== Homo sapiens meningioma expressed antigen 5 (hyaluronidase) (MGEA5) ==

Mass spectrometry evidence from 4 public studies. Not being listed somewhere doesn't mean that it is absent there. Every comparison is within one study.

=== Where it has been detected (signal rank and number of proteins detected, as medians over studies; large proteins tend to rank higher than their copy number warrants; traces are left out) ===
- NALM-6 cells: no. 1100 of 8100 (1 study)
- brain microvascular endothelial cells: no. 1900 of 4400 (2 studies)

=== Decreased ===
- day 59 duct-like organoids vs day 13 pancreatic progenitors [pancreatic cells differentiated in vitro from human embryonic stem cell line HUES8]: 2.1× (n=3)